# PC O-22:0_20:4

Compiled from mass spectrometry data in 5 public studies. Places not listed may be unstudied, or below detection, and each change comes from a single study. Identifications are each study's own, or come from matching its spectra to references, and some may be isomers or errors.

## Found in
- dedifferentiated liposarcoma cells (Homo sapiens)	1 study
- blood plasma (Homo sapiens)	1 study
- small intestine (Mus musculus)	1 study
- cultured cells (Trypanosoma brucei brucei)	1 study

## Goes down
- lauric acid-rich diet vs normal chow, both with vehicle — plasma of female mice with experimental autoimmune encephalomyelitis — 3-fold (n=9)
- Fads2 knockout vs wild type — small intestine of 8-10 week old male C57BL/6J mice — 11-fold (n=3)